# Methyltransferase (MSMEG_4739), Mycolicibacterium smegmatis [A0R1G0]

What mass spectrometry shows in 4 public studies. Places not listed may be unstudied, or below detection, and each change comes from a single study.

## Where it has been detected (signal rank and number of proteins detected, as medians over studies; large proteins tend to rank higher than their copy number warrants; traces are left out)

- cultured cells	rank 1600 of 3600 (4 studies, 1200 to 1900)

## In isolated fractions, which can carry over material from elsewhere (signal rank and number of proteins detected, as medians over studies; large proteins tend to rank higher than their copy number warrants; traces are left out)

- cultured cells, ribosomes	rank 830 of 3100 (1 study)

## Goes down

- heat shock 45 °C for 3 h vs 37 °C, wild type [Mycolicibacterium smegmatis MC2 155 cultures grown in 7H9 medium]: 5.3-fold (n=3)